NCU08687 (Galactokinase), Neurospora crassa

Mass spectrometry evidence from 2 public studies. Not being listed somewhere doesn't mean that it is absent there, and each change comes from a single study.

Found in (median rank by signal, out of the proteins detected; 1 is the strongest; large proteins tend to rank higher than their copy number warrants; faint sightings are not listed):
• conidia  #960 of 3600 (1 study)
• mycelium  #1100 of 3600 (1 study)
• cultured cells  #1900 of 3600 (1 study)